## Neurospora crassa treB – Cytosolic neutral trehalase

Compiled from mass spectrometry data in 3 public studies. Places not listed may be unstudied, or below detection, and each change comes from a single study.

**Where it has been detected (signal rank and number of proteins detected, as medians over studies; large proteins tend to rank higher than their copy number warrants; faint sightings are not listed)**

• mycelium	no. 260 of 3600 (1 study)
• conidia	no. 420 of 3600 (1 study)
• cultured cells	no. 880 of 3200 (2 studies, 650 to 1100)